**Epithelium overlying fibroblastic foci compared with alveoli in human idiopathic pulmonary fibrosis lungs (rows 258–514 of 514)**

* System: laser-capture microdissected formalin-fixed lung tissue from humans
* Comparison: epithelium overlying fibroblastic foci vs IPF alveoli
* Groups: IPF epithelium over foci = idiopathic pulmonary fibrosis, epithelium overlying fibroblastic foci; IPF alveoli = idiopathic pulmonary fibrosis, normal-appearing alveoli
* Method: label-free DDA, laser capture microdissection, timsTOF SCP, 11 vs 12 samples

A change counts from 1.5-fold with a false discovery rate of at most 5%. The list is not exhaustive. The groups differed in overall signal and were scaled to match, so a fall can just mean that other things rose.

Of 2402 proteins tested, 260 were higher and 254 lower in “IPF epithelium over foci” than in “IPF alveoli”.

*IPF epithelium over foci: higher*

| symbol | accession | protein | fold | replicates agreeing | q |
| --- | --- | --- | --- | --- | --- |
| AFG3L2 | Q9Y4W6 | Mitochondrial inner membrane m-AAA protease component AFG3L2 | 2.2× | 11/11 | 0.001 |
| HNRNPL | P14866 | Heterogeneous nuclear ribonucleoprotein L | 2.2× | 10/11 | 0.02 |
| LGALS9 | O00182 | Galectin-9 | 2.2× | 11/11 | 0.0008 |
| HNRNPUL1 | Q9BUJ2 | Heterogeneous nuclear ribonucleoprotein U-like protein 1 | 2.2× | 10/10 | 0.009 |
| MYEF2 | Q9P2K5 | Myelin expression factor 2 | 2.2× | 8/9 | 0.05 |
| DSG2 | Q14126 | Desmoglein-2 | 2.2× | 8/10 | 0.04 |
| ETF1 | P62495 | Eukaryotic peptide chain release factor subunit 1 | 2.2× | 9/10 | 0.005 |
| SEC16A | O15027 | Protein transport protein Sec16A | 2.2× | 9/10 | 0.03 |
| DNAJA1 | P31689 | DnaJ homolog subfamily A member 1 | 2.2× | 9/10 | 0.03 |
| ARHGEF1 | Q92888 | Rho guanine nucleotide exchange factor 1 | 2.2× | 8/8 | 0.01 |
| TES | Q9UGI8 | Testin | 2.2× | 10/11 | 0.01 |
| ARF4 | P18085 | ADP-ribosylation factor 4 | 2.2× | 11/11 | 1e-05 |
| ALDH4A1 | P30038 | Delta-1-pyrroline-5-carboxylate dehydrogenase, mitochondrial | 2.1× | 10/11 | 0.02 |
| UGP2 | Q16851 | UTP--glucose-1-phosphate uridylyltransferase | 2.1× | 11/11 | 0.0006 |
| EPS8L1 | Q8TE68 | Epidermal growth factor receptor kinase substrate 8-like protein 1 | 2.1× | 10/10 | 0.007 |
| MATR3 | P43243 | Matrin-3 | 2.1× | 11/11 | 0.0002 |
| PPP1CA | P62136 | Serine/threonine-protein phosphatase PP1-alpha catalytic subunit | 2.1× | 9/10 | 0.04 |
| KIF5B | P33176 | Kinesin-1 heavy chain | 2.1× | 11/11 | 0.004 |
| LUC7L2 | Q9Y383 | Putative RNA-binding protein Luc7-like 2 | 2.1× | 11/11 | 0.03 |
| UPF1 | Q92900 | Regulator of nonsense transcripts 1 | 2.1× | 9/10 | 0.007 |
| PI4K2A | Q9BTU6 | Phosphatidylinositol 4-kinase type 2-alpha | 2.1× | 9/9 | 0.01 |
| KRT8 | P05787 | Keratin, type II cytoskeletal 8 | 2.1× | 10/11 | 0.001 |
| KRT19 | P08727 | Keratin, type I cytoskeletal 19 | 2.1× | 10/11 | 0.003 |
| ILF2 | Q12905 | Interleukin enhancer-binding factor 2 | 2.1× | 11/11 | 0.001 |
| NCLN | Q969V3 | BOS complex subunit NCLN | 2.1× | 10/10 | 0.02 |
| PRKDC | P78527 | DNA-dependent protein kinase catalytic subunit | 2.1× | 11/11 | 0.0001 |
| DHRS1 | Q96LJ7 | Dehydrogenase/reductase SDR family member 1 | 2.1× | 10/10 | 0.01 |
| SF3B1 | O75533 | Splicing factor 3B subunit 1 | 2.1× | 10/11 | 0.005 |
| NDUFS7 | O75251 | NADH dehydrogenase [ubiquinone] iron-sulfur protein 7, mitochondrial | 2× | 9/10 | 0.02 |
| TBXAS1 | P24557 | Thromboxane-A synthase | 2× | 9/9 | 0.009 |
| CTSE | P14091 | Cathepsin E | 2× | 10/10 | 0.03 |
| TUBB6 | Q9BUF5 | Tubulin beta-6 chain | 2× | 11/11 | 0.0004 |
| AP1S1 | P61966 | AP-1 complex subunit sigma-1A | 2× | 8/9 | 0.02 |
| SNRPD1 | P62314 | Small nuclear ribonucleoprotein Sm D1 | 2× | 9/11 | 0.02 |
| CTSL | P07711 | Procathepsin L | 2× | 9/9 | 0.03 |
| TOR1A | O14656 | Torsin-1A | 2× | 9/9 | 0.05 |
| ARFGAP2 | Q8N6H7 | ADP-ribosylation factor GTPase-activating protein 2 | 2× | 8/9 | 0.04 |
| RTCB | Q9Y3I0 | RNA-splicing ligase RtcB homolog | 2× | 11/11 | 7e-05 |
| SQSTM1 | Q13501 | Sequestosome-1 | 2× | 10/10 | 0.03 |
| STIM1 | Q13586 | Stromal interaction molecule 1 | 2× | 10/10 | 0.02 |
| ADPRS | Q9NX46 | ADP-ribosylhydrolase ARH3 | 2× | 9/10 | 0.04 |
| COX6B1 | P14854 | Cytochrome c oxidase subunit 6B1 | 2× | 10/10 | 0.004 |
| PPP1R13L | Q8WUF5 | RelA-associated inhibitor | 2× | 8/8 | 0.02 |
| SNRPA | P09012 | U1 small nuclear ribonucleoprotein A | 2× | 10/11 | 0.008 |
| HIBCH | Q6NVY1 | 3-hydroxyisobutyryl-CoA hydrolase, mitochondrial | 1.9× | 10/11 | 0.03 |
| RER1 | O15258 | Protein RER1 | 1.9× | 9/9 | 0.03 |
| HNRNPDL | O14979 | Heterogeneous nuclear ribonucleoprotein D-like | 1.9× | 11/11 | 0.002 |
| HDLBP | Q00341 | Vigilin | 1.9× | 11/11 | 0.004 |
| FBLN1 | P23142 | Fibulin-1 | 1.9× | 10/11 | 0.02 |
| DDX1 | Q92499 | ATP-dependent RNA helicase DDX1 | 1.9× | 10/11 | 0.01 |
| SRRM2 | Q9UQ35 | Serine/arginine repetitive matrix protein 2 | 1.9× | 11/11 | 0.01 |
| TARDBP | Q13148 | TAR DNA-binding protein 43 | 1.9× | 10/11 | 0.005 |
| TM9SF4 | Q92544 | Transmembrane 9 superfamily member 4 | 1.9× | 10/10 | 0.05 |
| SF3B3 | Q15393 | Splicing factor 3B subunit 3 | 1.9× | 11/11 | 0.0001 |
| OPA1 | O60313 | Dynamin-like GTPase OPA1, mitochondrial | 1.9× | 10/10 | 0.02 |
| CPSF7 | Q8N684 | Cleavage and polyadenylation specificity factor subunit 7 | 1.9× | 11/11 | 0.03 |
| TRIM28 | Q13263 | Transcription intermediary factor 1-beta | 1.9× | 11/11 | 0.006 |
| HDAC1 | Q13547 | Histone deacetylase 1 | 1.8× | 9/10 | 0.04 |
| EWSR1 | Q01844 | RNA-binding protein EWS | 1.8× | 11/11 | 0.004 |
| NPEPL1 | Q8NDH3 | Probable aminopeptidase NPEPL1 | 1.8× | 9/9 | 0.04 |
| SNRPN | P63162 | Small nuclear ribonucleoprotein-associated protein N | 1.8× | 10/11 | 0.04 |
| HSPA4 | P34932 | Heat shock 70 kDa protein 4 | 1.8× | 10/11 | 0.04 |
| PPM1A | P35813 | Protein phosphatase 1A | 1.8× | 10/10 | 0.004 |
| MTA2 | O94776 | Metastasis-associated protein MTA2 | 1.8× | 9/9 | 0.01 |
| RPL36 | Q9Y3U8 | Large ribosomal subunit protein eL36 | 1.8× | 10/11 | 0.02 |
| SYVN1 | Q86TM6 | E3 ubiquitin-protein ligase synoviolin | 1.8× | 8/8 | 0.04 |
| GAA | P10253 | Lysosomal alpha-glucosidase | 1.8× | 11/11 | 0.0006 |
| HNRNPAB | Q99729 | Heterogeneous nuclear ribonucleoprotein A/B | 1.8× | 10/10 | 0.03 |
| RRBP1 | Q9P2E9 | Ribosome-binding protein 1 | 1.8× | 10/11 | 0.03 |
| PTK7 | Q13308 | Inactive tyrosine-protein kinase 7 | 1.8× | 11/11 | 0.008 |
| PDXK | O00764 | Pyridoxal kinase | 1.8× | 11/11 | 0.008 |
| COPG1 | Q9Y678 | Coatomer subunit gamma-1 | 1.8× | 10/11 | 0.04 |
| KRT18 | P05783 | Keratin, type I cytoskeletal 18 | 1.8× | 10/11 | 0.02 |
| STT3B | Q8TCJ2 | Dolichyl-diphosphooligosaccharide--protein glycosyltransferase subunit STT3B | 1.7× | 10/11 | 0.02 |
| IARS2 | Q9NSE4 | Isoleucine--tRNA ligase, mitochondrial | 1.7× | 9/10 | 0.05 |
| RPL24 | P83731 | Large ribosomal subunit protein eL24 | 1.7× | 11/11 | 0.006 |
| COX4I1 | P13073 | Cytochrome c oxidase subunit 4 isoform 1, mitochondrial | 1.7× | 10/10 | 0.004 |
| KHDRBS1 | Q07666 | KH domain-containing, RNA-binding, signal transduction-associated protein 1 | 1.7× | 10/11 | 0.01 |
| RALY | Q9UKM9 | RNA-binding protein Raly | 1.7× | 10/11 | 0.003 |
| MTCH2 | Q9Y6C9 | Mitochondrial carrier homolog 2 | 1.7× | 11/11 | 0.001 |
| CBX3 | Q13185 | Chromobox protein homolog 3 | 1.7× | 11/11 | 0.006 |
| AP1G1 | O43747 | AP-1 complex subunit gamma-1 | 1.7× | 11/11 | 0.02 |
| SIAE | Q9HAT2 | Sialate O-acetylesterase | 1.7× | 11/11 | 0.03 |
| HDGF | P51858 | Hepatoma-derived growth factor | 1.7× | 10/11 | 0.03 |
| SLC34A2 | O95436 | Sodium-dependent phosphate transport protein 2B | 1.7× | 10/11 | 0.04 |
| SRPRB | Q9Y5M8 | Signal recognition particle receptor subunit beta | 1.7× | 10/11 | 0.02 |
| ATP5PB | P24539 | ATP synthase peripheral stalk subunit b, mitochondrial | 1.7× | 11/11 | 0.03 |
| LYPLA2 | O95372 | Acyl-protein thioesterase 2 | 1.7× | 9/10 | 0.03 |
| BAX | Q07812 | Apoptosis regulator BAX | 1.7× | 11/11 | 0.006 |
| UBXN4 | Q92575 | UBX domain-containing protein 4 | 1.7× | 9/9 | 0.03 |
| YIF1A | O95070 | Protein YIF1A | 1.6× | 11/11 | 0.02 |
| GCN1 | Q92616 | Stalled ribosome sensor GCN1 | 1.6× | 9/10 | 0.05 |
| LRPPRC | P42704 | Leucine-rich PPR motif-containing protein, mitochondrial | 1.6× | 11/11 | 0.007 |
| RMDN3 | Q96TC7 | Regulator of microtubule dynamics protein 3 | 1.6× | 10/11 | 0.03 |
| XRCC5 | P13010 | X-ray repair cross-complementing protein 5 | 1.6× | 11/11 | 0.0008 |
| LARS1 | Q9P2J5 | Leucine--tRNA ligase, cytoplasmic | 1.6× | 10/11 | 0.01 |
| PREP | P48147 | Prolyl endopeptidase | 1.6× | 10/11 | 0.03 |
| SRSF1 | Q07955 | Serine/arginine-rich splicing factor 1 | 1.6× | 11/11 | 0.02 |
| FLNB | O75369 | Filamin-B | 1.6× | 10/11 | 0.004 |
| MCU | Q8NE86 | Calcium uniporter protein, mitochondrial | 1.6× | 11/11 | 0.005 |
| SNRNP200 | O75643 | U5 small nuclear ribonucleoprotein 200 kDa helicase | 1.6× | 10/11 | 0.03 |
| RBBP4 | Q09028 | Histone-binding protein RBBP4 | 1.6× | 11/11 | 0.006 |
| HSD17B11 | Q8NBQ5 | Estradiol 17-beta-dehydrogenase 11 | 1.6× | 9/10 | 0.03 |
| TXNDC17 | Q9BRA2 | Thioredoxin domain-containing protein 17 | 1.6× | 9/10 | 0.04 |
| OSGEP | Q9NPF4 | tRNA N6-adenosine threonylcarbamoyltransferase | 1.6× | 9/10 | 0.05 |
| HM13 | Q8TCT9 | Signal peptide peptidase | 1.6× | 11/11 | 0.007 |
| KHSRP | Q92945 | Far upstream element-binding protein 2 | 1.6× | 10/11 | 0.03 |
| CLTC | Q00610 | Clathrin heavy chain 1 | 1.6× | 10/11 | 0.009 |
| SEC24C | P53992 | Protein transport protein Sec24C | 1.6× | 11/11 | 0.009 |
| PSMC5 | P62195 | 26S proteasome regulatory subunit 8 | 1.6× | 10/10 | 0.01 |
| SRSF9 | Q13242 | Serine/arginine-rich splicing factor 9 | 1.6× | 10/11 | 0.04 |
| NDUFA13 | Q9P0J0 | NADH dehydrogenase [ubiquinone] 1 alpha subcomplex subunit 13 | 1.6× | 11/11 | 0.04 |
| SERPINH1 | P50454 | Serpin H1 | 1.6× | 10/11 | 0.005 |
| COPA | P53621 | Coatomer subunit alpha | 1.6× | 10/11 | 0.01 |
| SNRPE | P62304 | Small nuclear ribonucleoprotein E | 1.6× | 9/9 | 0.02 |
| ECHS1 | P30084 | Enoyl-CoA hydratase, mitochondrial | 1.6× | 11/11 | 0.005 |
| EIF3F | O00303 | Eukaryotic translation initiation factor 3 subunit F | 1.6× | 10/11 | 0.03 |
| EPDR1 | Q9UM22 | Mammalian ependymin-related protein 1 | 1.6× | 11/11 | 0.004 |
| ARHGEF2 | Q92974 | Rho guanine nucleotide exchange factor 2 | 1.5× | 10/10 | 0.03 |
| NAPSA | O96009 | Napsin-A | 1.5× | 11/11 | 0.03 |
| ACTN1 | P12814 | Alpha-actinin-1 | 1.5× | 9/11 | 0.04 |
| S100A11 | P31949 | Protein S100-A11 | 1.5× | 11/11 | 0.005 |
| PDIA4 | P13667 | Protein disulfide-isomerase A4 | 1.5× | 11/11 | 0.03 |
| SRSF2 | Q01130 | Serine/arginine-rich splicing factor 2 | 1.5× | 9/11 | 0.03 |
| MLEC | Q14165 | Malectin | 1.5× | 10/10 | 0.04 |
| ALCAM | Q13740 | CD166 antigen | 1.5× | 10/10 | 0.03 |
| ASAH1 | Q13510 | Acid ceramidase | 1.5× | 10/11 | 0.01 |
| SFPQ | P23246 | Splicing factor, proline- and glutamine-rich | 1.5× | 9/11 | 0.03 |
| NDUFS1 | P28331 | NADH-ubiquinone oxidoreductase 75 kDa subunit, mitochondrial | 1.5× | 10/11 | 0.03 |
| CHMP4B | Q9H444 | Charged multivesicular body protein 4b | 1.5× | 11/11 | 0.003 |
| SEPTIN9 | Q9UHD8 | Septin-9 | 1.5× | 11/11 | 0.02 |

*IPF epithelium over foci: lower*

| gene | accession | protein | fold | replicates agreeing | q |
| --- | --- | --- | --- | --- | --- |
| RDX | P35241 | Radixin | 2.5× | 9/11 | 0.01 |
| NID1 | P14543 | Nidogen-1 | 2.5× | 10/11 | 0.03 |
| HBB | P68871 | Hemoglobin subunit beta | 2.5× | 10/11 | 0.01 |
| PPM1F | P49593 | Protein phosphatase 1F | 2.5× | 7/7 | 0.02 |
| CA2 | P00918 | Carbonic anhydrase 2 | 2.4× | 10/11 | 0.02 |
| H3C1 | P68431 | Histone H3.1 | 2.4× | 11/11 | 0.008 |
| CYBRD1 | Q53TN4 | Plasma membrane ascorbate-dependent reductase CYBRD1 | 2.4× | 11/11 | 0.004 |
| ELMO1 | Q92556 | Engulfment and cell motility protein 1 | 2.4× | 10/10 | 0.0004 |
| KCTD12 | Q96CX2 | BTB/POZ domain-containing protein KCTD12 | 2.4× | 11/11 | 0.0002 |
| TMEM109 | Q9BVC6 | Voltage-gated monoatomic cation channel TMEM109 | 2.4× | 11/11 | 0.0003 |
| SNTB2 | Q13425 | Beta-2-syntrophin | 2.3× | 9/10 | 0.01 |
| RSU1 | Q15404 | Ras suppressor protein 1 | 2.3× | 10/10 | 0.0003 |
| PDLIM2 | Q96JY6 | PDZ and LIM domain protein 2 | 2.3× | 11/11 | 0.004 |
| EMILIN1 | Q9Y6C2 | EMILIN-1 | 2.3× | 10/11 | 0.008 |
| CAMP | P49913 | Cathelicidin antimicrobial peptide | 2.3× | 11/11 | 0.03 |
| ADD3 | Q9UEY8 | Gamma-adducin | 2.3× | 10/10 | 0.002 |
| SOD1 | P00441 | Superoxide dismutase [Cu-Zn] | 2.3× | 11/11 | 0.004 |
| RAB8B | Q92930 | Ras-related protein Rab-8B | 2.3× | 8/8 | 0.02 |
| PSMD7 | P51665 | 26S proteasome non-ATPase regulatory subunit 7 | 2.2× | 10/10 | 0.03 |
| WASF2 | Q9Y6W5 | Actin-binding protein WASF2 | 2.2× | 7/8 | 0.03 |
| EHD4 | Q9H223 | EH domain-containing protein 4 | 2.2× | 11/11 | 0.0002 |
| GAS2L2 | Q8NHY3 | GAS2-like protein 2 | 2.2× | 8/8 | 0.0003 |
| GNAI1 | P63096 | Guanine nucleotide-binding protein G(i) subunit alpha-1 | 2.2× | 8/8 | 0.0004 |
| MMP9 | P14780 | Matrix metalloproteinase-9 | 2.2× | 10/11 | 0.02 |
| VAMP2 | P63027 | Vesicle-associated membrane protein 2 | 2.2× | 8/8 | 0.04 |
| GNB2 | P62879 | Guanine nucleotide-binding protein G(I)/G(S)/G(T) subunit beta-2 | 2.2× | 11/11 | 7e-06 |
| AHNAK | Q09666 | Neuroblast differentiation-associated protein AHNAK | 2.2× | 11/11 | 1e-05 |
| VAT1 | Q99536 | Synaptic vesicle membrane protein VAT-1 homolog | 2.1× | 11/11 | 0.0001 |
| PURA | Q00577 | Transcriptional activator protein Pur-alpha | 2.1× | 11/11 | 0.002 |
| CD59 | P13987 | CD59 glycoprotein | 2.1× | 11/11 | 4e-05 |
| HSD17B4 | P51659 | Peroxisomal multifunctional enzyme type 2 | 2.1× | 11/11 | 0.0005 |
| ACTG2 | P63267 | Actin, gamma-enteric smooth muscle | 2.1× | 11/11 | 0.009 |
| CLIC3 | O95833 | Chloride intracellular channel protein 3 | 2.1× | 10/11 | 0.007 |
| S100A9 | P06702 | Protein S100-A9 | 2.1× | 10/11 | 0.05 |
| H1-3 | P16402 | Histone H1.3 | 2.1× | 8/9 | 0.03 |
| RETN | Q9HD89 | Resistin | 2.1× | 8/8 | 0.04 |
| NID2 | Q14112 | Nidogen-2 | 2.1× | 6/7 | 0.04 |
| SERPINA12 | Q8IW75 | Serpin A12 | 2.1× | 10/11 | 0.02 |
| HLA-A | P04439 | HLA class I histocompatibility antigen, A alpha chain | 2.1× | 11/11 | 0.0004 |
| LXN | Q9BS40 | Latexin | 2× | 8/10 | 0.04 |
| SORT1 | Q99523 | Sortilin | 2× | 8/8 | 0.03 |
| S100A8 | P05109 | Protein S100-A8 | 2× | 10/11 | 0.03 |
| S100A4 | P26447 | Protein S100-A4 | 2× | 11/11 | 0.005 |
| EPHX1 | P07099 | Epoxide hydrolase 1 | 2× | 11/11 | 0.002 |
| SUSD2 | Q9UGT4 | Sushi domain-containing protein 2 | 2× | 11/11 | 0.0005 |
| MTARC2 | Q969Z3 | Mitochondrial amidoxime reducing component 2 | 2× | 10/10 | 0.007 |
| ACOT7 | O00154 | Cytosolic acyl coenzyme A thioester hydrolase | 1.9× | 9/9 | 0.02 |
| AZGP1 | P25311 | Zinc-alpha-2-glycoprotein | 1.9× | 11/11 | 0.008 |
| CFL2 | Q9Y281 | Cofilin-2 | 1.9× | 6/7 | 0.03 |
| MYLK | Q15746 | Myosin light chain kinase, smooth muscle | 1.9× | 10/11 | 0.005 |
| MAOA | P21397 | Amine oxidase [flavin-containing] A | 1.9× | 11/11 | 3e-05 |
| SELENBP1 | Q13228 | Methanethiol oxidase | 1.9× | 11/11 | 0.01 |
| ILK | Q13418 | Scaffold protein ILK | 1.9× | 11/11 | 0.0006 |
| HLA-B | P01889 | HLA class I histocompatibility antigen, B alpha chain | 1.9× | 11/11 | 0.001 |
| DPYSL2 | Q16555 | Dihydropyrimidinase-related protein 2 | 1.9× | 10/11 | 0.0002 |
| LAMP1 | P11279 | Lysosome-associated membrane glycoprotein 1 | 1.9× | 11/11 | 0.002 |
| SORBS3 | O60504 | Vinexin | 1.9× | 5/5 | 0.04 |
| SERPINB7 | O75635 | Serpin B7 | 1.9× | 11/11 | 0.03 |
| SERPINB6 | P35237 | Serpin B6 | 1.8× | 11/11 | 9e-05 |
| ADD1 | P35611 | Alpha-adducin | 1.8× | 10/11 | 0.002 |
| QDPR | P09417 | Dihydropteridine reductase | 1.8× | 10/11 | 0.01 |
| NPTN | Q9Y639 | Neuroplastin | 1.8× | 9/11 | 0.004 |
| NCOR1 | O75376 | Nuclear receptor corepressor 1 | 1.8× | 10/11 | 0.04 |
| GNA11 | P29992 | Guanine nucleotide-binding protein subunit alpha-11 | 1.8× | 9/9 | 0.004 |
| VAMP3 | Q15836 | Vesicle-associated membrane protein 3 | 1.8× | 11/11 | 0.0007 |
| H4C1 | P62805 | Histone H4 | 1.8× | 11/11 | 0.02 |
| PEA15 | Q15121 | Astrocytic phosphoprotein PEA-15 | 1.8× | 10/11 | 0.008 |
| ANXA3 | P12429 | Annexin A3 | 1.8× | 10/11 | 0.008 |
| GNAI2 | P04899 | Guanine nucleotide-binding protein G(i) subunit alpha-2 | 1.7× | 11/11 | 7e-05 |
| AMBP | P02760 | Protein AMBP | 1.7× | 9/11 | 0.05 |
| LTBP2 | Q14767 | Latent-transforming growth factor beta-binding protein 2 | 1.7× | 9/11 | 0.02 |
| GPX3 | P22352 | Glutathione peroxidase 3 | 1.7× | 9/11 | 0.03 |
| COL18A1 | P39060 | Collagen alpha-1(XVIII) chain | 1.7× | 9/11 | 0.03 |
| ARHGDIB | P52566 | Rho GDP-dissociation inhibitor 2 | 1.7× | 10/11 | 0.02 |
| CAT | P04040 | Catalase | 1.7× | 11/11 | 0.006 |
| GNAQ | P50148 | Guanine nucleotide-binding protein G(q) subunit alpha | 1.7× | 11/11 | 0.002 |
| NDUFB11 | Q9NX14 | NADH dehydrogenase [ubiquinone] 1 beta subcomplex subunit 11, mitochondrial | 1.7× | 10/11 | 0.05 |
| PSMB10 | P40306 | Proteasome subunit beta type-10 | 1.7× | 10/10 | 0.03 |
| BLVRB | P30043 | Flavin reductase (NADPH) | 1.7× | 9/11 | 0.05 |
| STOM | P27105 | Stomatin | 1.7× | 10/11 | 0.009 |
| TLN1 | Q9Y490 | Talin-1 | 1.7× | 11/11 | 0.0005 |
| ZYX | Q15942 | Zyxin | 1.7× | 11/11 | 0.004 |
| ME1 | P48163 | NADP-dependent malic enzyme | 1.7× | 10/11 | 0.03 |
| MSN | P26038 | Moesin | 1.7× | 11/11 | 3e-05 |
| PCYOX1 | Q9UHG3 | Prenylcysteine oxidase 1 | 1.7× | 11/11 | 0.003 |
| PRDX6 | P30041 | Peroxiredoxin-6 | 1.6× | 11/11 | 0.03 |
| ATP2B4 | P23634 | Plasma membrane calcium-transporting ATPase 4 | 1.6× | 11/11 | 0.05 |
| FAH | P16930 | Fumarylacetoacetase | 1.6× | 11/11 | 0.02 |
| RAC1 | P63000 | Ras-related C3 botulinum toxin substrate 1 | 1.6× | 11/11 | 0.0002 |
| SYNGR2 | O43760 | Synaptogyrin-2 | 1.6× | 11/11 | 0.04 |
| ALDH9A1 | P49189 | 4-trimethylaminobutyraldehyde dehydrogenase | 1.6× | 11/11 | 0.001 |
| DDAH2 | O95865 | Putative hydrolase DDAH2 | 1.6× | 11/11 | 0.005 |
| CYFIP1 | Q7L576 | Cytoplasmic FMR1-interacting protein 1 | 1.6× | 11/11 | 0.0003 |
| FDPS | P14324 | Farnesyl pyrophosphate synthase | 1.6× | 11/11 | 0.006 |
| CORO1A | P31146 | Coronin-1A | 1.6× | 10/11 | 0.03 |
| CHMP6 | Q96FZ7 | Charged multivesicular body protein 6 | 1.6× | 10/10 | 0.007 |
| CLIC4 | Q9Y696 | Chloride intracellular channel protein 4 | 1.6× | 11/11 | 0.02 |
| GSTM3 | P21266 | Glutathione S-transferase Mu 3 | 1.6× | 11/11 | 0.02 |
| PRDX2 | P32119 | Peroxiredoxin-2 | 1.6× | 11/11 | 0.04 |
| AK1 | P00568 | Adenylate kinase isoenzyme 1 | 1.6× | 11/11 | 0.03 |
| ABI1 | Q8IZP0 | Abl interactor 1 | 1.6× | 10/10 | 0.03 |
| ADIRF | Q15847 | Adipogenesis regulatory factor | 1.6× | 9/9 | 0.03 |
| GLUD1 | P00367 | Glutamate dehydrogenase 1, mitochondrial | 1.6× | 11/11 | 0.002 |
| GNB1 | P62873 | Guanine nucleotide-binding protein G(I)/G(S)/G(T) subunit beta-1 | 1.6× | 10/11 | 0.02 |
| MAP4 | P27816 | Microtubule-associated protein 4 | 1.6× | 11/11 | 0.003 |
| PFKM | P08237 | ATP-dependent 6-phosphofructokinase, muscle type | 1.6× | 11/11 | 0.03 |
| ANXA7 | P20073 | Annexin A7 | 1.6× | 11/11 | 0.02 |
| PSMB9 | P28065 | Proteasome subunit beta type-9 | 1.6× | 10/11 | 0.03 |
| CSRP1 | P21291 | Cysteine and glycine-rich protein 1 | 1.6× | 9/11 | 0.03 |
| QKI | Q96PU8 | KH domain-containing RNA-binding protein QKI | 1.6× | 10/10 | 0.02 |
| VCL | P18206 | Vinculin | 1.6× | 9/11 | 0.007 |
| GSDMD | P57764 | Gasdermin-D | 1.6× | 7/8 | 0.05 |
| TRIP10 | Q15642 | Cdc42-interacting protein 4 | 1.5× | 7/8 | 0.04 |
| LIMS1 | P48059 | LIM and senescent cell antigen-like-containing domain protein 1 | 1.5× | 9/11 | 0.007 |
| DLD | P09622 | Dihydrolipoyl dehydrogenase, mitochondrial | 1.5× | 10/11 | 0.01 |
| AIP | O00170 | AH receptor-interacting protein | 1.5× | 11/11 | 0.01 |
| FCER1G | P30273 | High affinity immunoglobulin epsilon receptor subunit gamma | 1.5× | 10/11 | 0.03 |
| LAP3 | P28838 | Cytosol aminopeptidase | 1.5× | 10/11 | 0.01 |
| MAPK1 | P28482 | Mitogen-activated protein kinase 1 | 1.5× | 11/11 | 0.002 |
| DLST | P36957 | Dihydrolipoyllysine-residue succinyltransferase component of 2-oxoglutarate dehydrogenase complex, mitochondrial | 1.5× | 11/11 | 0.009 |
| CAPZA2 | P47755 | F-actin-capping protein subunit alpha-2 | 1.5× | 11/11 | 0.002 |
| PLP2 | Q04941 | Proteolipid protein 2 | 1.5× | 10/11 | 0.03 |
| RAP1B | P61224 | Ras-related protein Rap-1b | 1.5× | 10/11 | 0.008 |
| YWHAH | Q04917 | 14-3-3 protein eta | 1.5× | 11/11 | 0.009 |
| VIM | P08670 | Vimentin | 1.5× | 9/11 | 0.03 |
| LGALS1 | P09382 | Galectin-1 | 1.5× | 10/11 | 0.01 |